# PDCD5 (Programmed cell death 5) in Equus caballus

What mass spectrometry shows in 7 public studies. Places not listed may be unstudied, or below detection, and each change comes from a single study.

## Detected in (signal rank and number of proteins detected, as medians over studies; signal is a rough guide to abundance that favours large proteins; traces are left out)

* left ventricle | no. 750 of 3600 (2 studies, 590 to 900)
* left atrium | no. 790 of 3100 (3 studies, 510 to 1000)
* right atrium | no. 900 of 3900 (2 studies, 730 to 1100)
* right ventricle | no. 1200 of 4600 (1 study)
* articular cartilage | no. 1000 of 3000 (1 study)
* endometrium | no. 890 of 2000 (1 study)
* superficial digital flexor tendon | no. 1400 of 4600 (1 study)
* deep digital flexor tendon | no. 1400 of 3900 (1 study)
* myofibroblasts | no. 1300 of 3200 (1 study)
* common digital extensor tendon | no. 1600 of 3800 (1 study)